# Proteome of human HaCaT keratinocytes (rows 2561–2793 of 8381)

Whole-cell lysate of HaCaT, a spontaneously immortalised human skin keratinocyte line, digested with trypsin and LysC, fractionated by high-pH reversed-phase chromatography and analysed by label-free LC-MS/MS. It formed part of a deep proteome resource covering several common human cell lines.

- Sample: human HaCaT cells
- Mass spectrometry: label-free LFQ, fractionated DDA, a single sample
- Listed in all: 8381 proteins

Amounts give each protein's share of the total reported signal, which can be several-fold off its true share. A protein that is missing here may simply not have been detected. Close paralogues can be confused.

| gene | protein id | share (ppm) |
| --- | --- | --- |
| SCYL2 | Q6P3W7 | 47 |
| THEM6 | Q8WUY1 | 47 |
| RICTOR | Q6R327 | 47 |
| PFDN4 | Q9NQP4 | 47 |
| DIAPH3 | Q9NSV4 | 47 |
| URM1 | Q9BTM9 | 47 |
| RIN1 | Q13671 | 47 |
| MFAP1 | P55081 | 47 |
| EHMT1 | Q9H9B1 | 47 |
| ELMO3 | Q96BJ8 | 47 |
| SEH1L | Q96EE3 | 47 |
| EXOC3 | O60645 | 47 |
| NT5E | P21589 | 47 |
| ARPC1B | O15143 | 47 |
| AKAP8 | O43823 | 47 |
| DNAJC3 | Q13217 | 47 |
| TRAPPC3 | O43617 | 47 |
| MGMT | P16455 | 47 |
| CUL5 | Q93034 | 47 |
| NSA2 | O95478 | 47 |
| EXOSC3 | Q9NQT5 | 47 |
| RAB11FIP1 | Q6WKZ4 | 47 |
| DBT | P11182 | 47 |
| TTK | P33981 | 47 |
| RAB13 | P51153 | 47 |
| MED15 | Q96RN5 | 47 |
| PSMG2 | Q969U7 | 46 |
| C9orf78 | Q9NZ63 | 46 |
| IMMT | C9J406 | 46 |
| VPS33B | Q9H267 | 46 |
| WRNIP1 | Q96S55 | 46 |
| NECTIN1 | Q15223 | 46 |
| CCDC124 | Q96CT7 | 46 |
| NCOA5 | Q9HCD5 | 46 |
| HSPA1L | P34931 | 46 |
| CCDC25 | Q86WR0 | 46 |
| ALG2 | Q9H553 | 46 |
| FAM83B | Q5T0W9 | 46 |
| STAM | Q92783 | 46 |
| HSPA4L | O95757 | 46 |
| ARHGEF7 | Q14155 | 46 |
| RAB38 | P57729 | 46 |
| OXA1L | Q15070 | 46 |
| RBL1 | P28749 | 46 |
| DERL1 | Q9BUN8 | 46 |
| VPS18 | Q9P253 | 46 |
| COPS6 | Q7L5N1 | 46 |
| DDI2 | Q5TDH0 | 46 |
| RAD23A | P54725 | 46 |
| CHD1L | Q86WJ1 | 46 |
| CDK4 | P11802 | 46 |
| TELO2 | Q9Y4R8 | 46 |
| NELFE | P18615 | 46 |
| MRPL44 | Q9H9J2 | 46 |
| PPM1F | P49593 | 46 |
| CMAS | Q8NFW8 | 46 |
| GATC | O43716 | 46 |
| METTL3 | Q86U44 | 46 |
| EXOSC8 | Q96B26 | 46 |
| STRBP | Q96SI9 | 46 |
| RRP15 | Q9Y3B9 | 45 |
| CTSZ | Q9UBR2 | 45 |
| DCTN4 | Q9UJW0 | 45 |
| UBL4A | P11441 | 45 |
| CWF19L1 | Q69YN2 | 45 |
| CDS2 | O95674 | 45 |
| NEDD4 | A0A024R5S9 | 45 |
| VAC14 | Q08AM6 | 45 |
| PPIE | Q9UNP9 | 45 |
| ARL8B | Q9NVJ2 | 45 |
| MCFD2 | Q8NI22 | 45 |
| PARD3 | Q8TEW0 | 45 |
| PPIL2 | Q13356 | 45 |
| MAN2A1 | Q16706 | 45 |
| MRPL17 | Q9NRX2 | 45 |
| MRPS14 | O60783 | 45 |
| BIRC6 | Q9NR09 | 45 |
| CZIB | Q9NWV4 | 45 |
| WASHC5 | Q12768 | 45 |
| SEC62 | Q99442 | 45 |
| PDP1 | Q9P0J1 | 45 |
| MTHFS | P49914 | 45 |
| GMDS | O60547 | 45 |
| MRPL23 | Q16540 | 45 |
| KNTC1 | P50748 | 45 |
| PDE12 | Q6L8Q7 | 45 |
| SNRPE | P62304 | 45 |
| MIX23 | Q4VC31 | 45 |
| CRTAP | O75718 | 45 |
| WDR70 | Q9NW82 | 45 |
| ILVBL | A1L0T0 | 45 |
| CUX1 | P39880 | 45 |
| PPIH | O43447 | 45 |
| KDM3B | Q7LBC6 | 45 |
| PUS1 | G8JLB3 | 45 |
| RAB25 | P57735 | 45 |
| TRMT1L | Q7Z2T5 | 44 |
| MRPL45 | Q9BRJ2 | 44 |
| ABL1 | P00519 | 44 |
| SDAD1 | Q9NVU7 | 44 |
| LIMK2 | B5MC51 | 44 |
| SPART | Q8N0X7 | 44 |
| MAP4K4 | E7EN19 | 44 |
| LSM14B | Q9BX40 | 44 |
| BCAT2 | O15382 | 44 |
| ANK3 | Q12955 | 44 |
| ZCCHC8 | Q6NZY4 | 44 |
| TCAF1 | Q9Y4C2 | 44 |
| PLCG1 | Q4LE43 | 44 |
| NCAPD3 | P42695 | 44 |
| NOL9 | Q5SY16 | 44 |
| PCYT2 | Q99447 | 44 |
| TBC1D15 | Q8TC07 | 44 |
| GBE1 | Q04446 | 44 |
| ACTBL2 | Q562R1 | 44 |
| SRXN1 | Q9BYN0 | 44 |
| CCT6B | Q92526 | 44 |
| TACC1 | O75410 | 44 |
| METTL1 | Q9UBP6 | 44 |
| HGH1 | Q9BTY7 | 44 |
| AACS | Q86V21 | 44 |
| FKBP8 | M0R2K9 | 44 |
| TYMS | P04818 | 44 |
| SH2D4A | Q9H788 | 44 |
| SMG1 | Q96Q15 | 44 |
| ATOX1 | O00244 | 44 |
| USP11 | P51784 | 44 |
| PI4KA | P42356 | 44 |
| SLC25A26 | Q70HW3 | 44 |
| UBA5 | Q9GZZ9 | 43 |
| DCUN1D1 | Q96GG9 | 43 |
| MYO9B | Q13459 | 43 |
| SLC7A1 | P30825 | 43 |
| AURKB | Q96GD4 | 43 |
| ABHD11 | Q8NFV4 | 43 |
| POLR2E | P19388 | 43 |
| ITPK1 | Q13572 | 43 |
| DDX51 | Q8N8A6 | 43 |
| MBD2 | Q9UBB5 | 43 |
| SMAD4 | Q13485 | 43 |
| PTK2B | Q14289 | 43 |
| MAGED2 | Q9UNF1 | 43 |
| UTP3 | Q9NQZ2 | 43 |
| LLPH | Q9BRT6 | 43 |
| NDC1 | Q9BTX1 | 43 |
| IGF2BP1 | Q9NZI8 | 43 |
| CIAO2B | Q9Y3D0 | 43 |
| TUT7 | Q5VYS8 | 43 |
| GAR1 | Q9NY12 | 43 |
| SRCAP | Q6ZRS2 | 43 |
| LAMTOR1 | Q6IAA8 | 43 |
| UQCR10 | Q9UDW1 | 43 |
| ERGIC3 | Q9Y282 | 43 |
| CEP170 | Q5SW79 | 43 |
| ATP6V1F | Q16864 | 43 |
| CCDC51 | Q96ER9 | 43 |
| GLRX5 | Q86SX6 | 43 |
| EXOC5 | O00471 | 43 |
| RASAL2 | Q9UJF2 | 42 |
| SETD3 | Q86TU7 | 42 |
| COQ9 | O75208 | 42 |
| EIF2AK4 | Q9P2K8 | 42 |
| KIF22 | Q14807 | 42 |
| TRIM33 | Q9UPN9 | 42 |
| PPP4C | P60510 | 42 |
| TMTC3 | Q6ZXV5 | 42 |
| NUSAP1 | Q9BXS6 | 42 |
| PREPL | Q4J6C6 | 42 |
| SLC1A4 | P43007 | 42 |
| UBE2S | Q16763 | 42 |
| PELO | Q9BRX2 | 42 |
| MRPS35 | P82673 | 42 |
| NIPBL | Q6KC79 | 42 |
| NF1 | P21359 | 42 |
| SEPHS1 | P49903 | 42 |
| CERT1 | Q9Y5P4 | 42 |
| MGME1 | Q9BQP7 | 42 |
| VPS13A | Q96RL7 | 42 |
| CHCHD2/CHCHD2P9 | Q9Y6H1 | 42 |
| TRAM1 | Q15629 | 42 |
| ACSL1 | P33121 | 42 |
| ASH2L | Q9UBL3 | 42 |
| UBXN4 | Q92575 | 42 |
| TOR4A | Q9NXH8 | 42 |
| COPS7A | Q9UBW8 | 42 |
| UBLCP1 | Q8WVY7 | 42 |
| RAC2 | P15153 | 42 |
| ATP6V1G1 | O75348 | 42 |
| RLIG1 | Q8N999 | 42 |
| TRIOBP | Q9H2D6 | 42 |
| S100P | P25815 | 42 |
| SMPD4 | B4E0T5 | 42 |
| PRRC2B | Q5JSZ5 | 42 |
| PPP1R10 | Q96QC0 | 42 |
| CIT | O14578 | 42 |
| RIOX1 | Q9H6W3 | 42 |
| B2R7Y0 | B2R7Y0 | 42 |
| RBM15 | Q96T37 | 42 |
| SIPA1L3 | O60292 | 41 |
| RNASEH2B | Q5TBB1 | 41 |
| EMC2 | Q15006 | 41 |
| MACROD1 | Q9BQ69 | 41 |
| RCOR1 | Q9UKL0 | 41 |
| GYG1 | P46976 | 41 |
| TSTD1 | Q8NFU3 | 41 |
| RSF1 | Q96T23 | 41 |
| WASF2 | Q9Y6W5 | 41 |
| GLYR1 | K7EMM8 | 41 |
| ADPRS | Q9NX46 | 41 |
| GNG12 | Q9UBI6 | 41 |
| RBM22 | Q9NW64 | 41 |
| KIF21A | Q7Z4S6 | 41 |
| HAGH | Q16775 | 41 |
| NAV1 | Q8NEY1 | 41 |
| PATL1 | Q86TB9 | 41 |
| NDUFAF1 | Q9Y375 | 41 |
| EXOC2 | Q96KP1 | 41 |
| NTMT1 | Q9BV86 | 41 |
| MRPS30 | Q9NP92 | 41 |
| MRPL42 | Q9Y6G3 | 41 |
| TFB2M | Q9H5Q4 | 41 |
| L2HGDH | Q9H9P8 | 41 |
| NGDN | Q8NEJ9 | 41 |
| FN3KRP | Q9HA64 | 41 |
| TAGLN | Q01995 | 41 |
| ARFGEF1 | Q9Y6D6 | 41 |
| CCZ1/CCZ1B | P86791 | 40 |
| STX4 | Q12846 | 40 |
| PPAN | Q9NQ55 | 40 |
| TRADD | Q15628 | 40 |
| SLC38A5 | Q8WUX1 | 40 |
| PHF6 | Q8IWS0 | 40 |
| PPIG | Q13427 | 40 |